HMGB2 proximity partners in human A375 melanoma cells by TurboID labelling against a nuclear-localized TurboID control

HMGB2 is a small HMG-box protein that binds and bends DNA and helps shape chromatin. Here it was studied as a mediator of the invasive, neuronal-like state that melanoma cells adopt under mechanical confinement. Human A375 melanoma cells stably expressed either TurboID fused to the N terminus of HMGB2 or TurboID carrying nuclear localization signals. After a one-hour biotin pulse, biotinylated proteins were captured on streptavidin beads, so the comparison picks out proteins labelled near HMGB2 beyond the general nuclear background.

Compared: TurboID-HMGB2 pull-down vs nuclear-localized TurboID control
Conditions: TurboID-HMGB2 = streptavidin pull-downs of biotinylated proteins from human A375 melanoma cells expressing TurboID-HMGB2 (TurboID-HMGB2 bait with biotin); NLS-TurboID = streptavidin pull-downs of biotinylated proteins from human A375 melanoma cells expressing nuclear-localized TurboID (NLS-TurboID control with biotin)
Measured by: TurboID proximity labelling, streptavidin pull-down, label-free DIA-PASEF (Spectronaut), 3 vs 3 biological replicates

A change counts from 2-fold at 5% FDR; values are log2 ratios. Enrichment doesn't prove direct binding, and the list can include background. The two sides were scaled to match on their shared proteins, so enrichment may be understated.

Of 7174 proteins compared, 58 were enriched.

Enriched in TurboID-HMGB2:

| gene or accession | protein name | log2 ratio | consistent replicates |
| --- | --- | --- | --- |
| HMGB2 | High mobility group protein B2 | +4.3 | 3/3 |
| Q5U071 | High-mobility group box 2 | +4.2 | 3/3 |
| ZFPM2 | Zinc finger protein ZFPM2 | +3.4 | 3/3 |
| HDAC9 | Histone deacetylase 9 | +1.7 | 3/3 |
| ETS1 | Protein C-ets-1 | +1.7 | 3/3 |
| ELOA | Elongin-A | +1.6 | 3/3 |
| Q9NVB0 | cDNA FLJ10835 fis, clone NT2RP4001210 | +1.6 | 3/3 |
| MPI | Mannose-6-phosphate isomerase | +1.6 | 3/3 |
| PBX1 | Pre-B-cell leukemia transcription factor 1 | +1.6 | 3/3 |
| GTF2A2 | Transcription initiation factor IIA subunit 2 | +1.5 | 3/3 |
| MAGEA1 | Melanoma-associated antigen 1 | +1.5 | 3/3 |
| TFE3 | Transcription factor E3 | +1.5 | 3/3 |
| E2F2 | Transcription factor E2F2 | +1.5 | 3/3 |
| FIS1 | Mitochondrial fission 1 protein | +1.5 | 3/3 |
| INTS10 | Integrator complex subunit 10 | +1.5 | 3/3 |
| ELP5 | Elongator complex protein 5 | +1.5 | 3/3 |
| TCEAL3 | Transcription elongation factor A protein-like 3 | +1.4 | 3/3 |
| RPIA | Ribose-5-phosphate isomerase | +1.3 | 3/3 |
| NRG1 | Pro-neuregulin-1, membrane-bound isoform | +1.3 | 3/3 |
| Q32WI7 | SPANX-C | +1.3 | 3/3 |
| SH3GLB1 | Endophilin-B1 | +1.3 | 3/3 |
| SNRPG | Small nuclear ribonucleoprotein G | +1.2 | 3/3 |
| FOXC2 | Forkhead box protein C2 | +1.2 | 3/3 |
| CRTC1 | CREB-regulated transcription coactivator 1 | +1.2 | 3/3 |
| B3KRG5 | cDNA FLJ34201 fis, clone FCBBF3019714, highly similar to HETEROGENEOUS NUCLEAR RIBONUCLEOPROTEIN G | +1.2 | 3/3 |
| ATXN3 | ubiquitinyl hydrolase 1 | +1.2 | 3/3 |
| STAG1 | Cohesin subunit SA-1 | +1.2 | 3/3 |
| STMN1 | Stathmin | +1.2 | 3/3 |
| RPS6KB1 | Ribosomal protein S6 kinase beta-1 | +1.2 | 3/3 |
| GOLT1B | Vesicle transport protein GOT1B | +1.1 | 3/3 |
| PTMS | Parathymosin | +1.1 | 3/3 |
| ARHGAP29 | ARHGAP29 | +1.1 | 3/3 |
| TTC9C | Tetratricopeptide repeat protein 9C | +1.1 | 3/3 |
| B4DKA9 | cDNA FLJ61306, weakly similar to Serine/threonine-protein phosphatase 4 regulatory subunit 3 | +1.1 | 3/3 |
| CZIB | CXXC motif containing zinc binding protein | +1.1 | 3/3 |
| TAGLN2 | Transgelin-2 | +1.1 | 3/3 |
| ZFAND3 | AN1-type zinc finger protein 3 | +1.1 | 3/3 |
| SIRT7 | NAD-dependent protein deacetylase sirtuin-7 | +1.1 | 3/3 |
| ELK4 | ETS domain-containing protein Elk-4 | +1.1 | 3/3 |
| USP28 | Ubiquitin carboxyl-terminal hydrolase 28 | +1.1 | 3/3 |
| HHEX | Hematopoietically-expressed homeobox protein HHEX | +1.1 | 3/3 |
| CDIPT | CDP-diacylglycerol--inositol 3-phosphatidyltransferase | +1.1 | 3/3 |
| EFHD1 | EF-hand domain-containing protein D1 | +1.1 | 3/3 |
| CCT8 | T-complex protein 1 subunit theta | +1.1 | 3/3 |
| A4UCU2 | Beta-4 tubulin | +1.0 | 3/3 |
| MTFP1 | Mitochondrial fission process protein 1 | +1.0 | 3/3 |
| OSTF1 | Osteoclast-stimulating factor 1 | +1.0 | 3/3 |
| KLF5 | Krueppel-like factor 5 | +1.0 | 3/3 |
| NFATC3 | Nuclear factor of activated T-cells, cytoplasmic 3 | +1.0 | 3/3 |
| B3KND8 | cDNA FLJ14383 fis, clone HEMBA1002035, highly similar to Bromodomain adjacent to zinc finger domain protein 1A | +1.0 | 3/3 |
| CAMLG | Guided entry of tail-anchored proteins factor CAMLG | +1.0 | 3/3 |
| SIVA1 | Apoptosis regulatory protein Siva | +1.0 | 3/3 |
| EPS15 | Epidermal growth factor receptor substrate 15 | +1.0 | 3/3 |
| ASF1B | Histone chaperone ASF1B | +1.0 | 3/3 |
| ROMO1 | Reactive oxygen species modulator 1 | +1.0 | 3/3 |
| IFT140 | Intraflagellar transport protein 140 homolog | +1.0 | 3/3 |
| ZBTB3 | Zinc finger and BTB domain-containing protein 3 | +1.0 | 3/3 |
| JPT1 | Jupiter microtubule associated homolog 1 | +1.0 | 3/3 |

The strongest signal is HMGB2 itself, which mostly reflects the overexpressed bait fusion rather than a partner. Beyond it, the enriched proteins are largely nuclear regulators of transcription, such as the transcription factors ZFPM2, ETS1, PBX1, TFE3, E2F2 and FOXC2, the deacetylase HDAC9, elongation factors and the cohesin subunit STAG1. Because the control is itself a nuclear TurboID, common nuclear proteins near HMGB2 are cancelled out, and their not being higher does not mean they are not nearby.